RPL14 – Large ribosomal subunit protein eL14, Gallus gallus

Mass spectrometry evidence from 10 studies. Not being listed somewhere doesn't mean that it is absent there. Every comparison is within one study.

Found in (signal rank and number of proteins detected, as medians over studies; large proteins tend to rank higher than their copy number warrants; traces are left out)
* chondrogenic micromass culture [no. 130 of 5900 (1 study)]
* midbrain [no. 270 of 5800 (1 study)]
* liver [no. 240 of 3300 (2 studies, 200 to 290)]
* brain [no. 440 of 6300 (1 study)]
* skeletal muscle [no. 320 of 1000 (1 study)]
* bursa of Fabricius (Gallus gallus with Reticuloendotheliosis virus) [no. 1300 of 5600 (1 study)]
* embryonic fibroblasts [no. 1300 of 2300 (1 study)]
* DT40 cells [no. 2100 of 5100 (2 studies, 170 to 4100)]

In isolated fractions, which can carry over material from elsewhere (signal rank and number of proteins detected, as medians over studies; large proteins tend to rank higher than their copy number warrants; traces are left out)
* DT40 cells, chromatin [no. 550 of 4200 (1 study)]

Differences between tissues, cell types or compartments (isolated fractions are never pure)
* Gallus gallus embryo cells; migrasomes (collagen) vs cell body: 2.8× higher (n=3)
* Gallus gallus embryo cells; migrasomes (trypsin) vs cell body: 2.2× higher (n=2)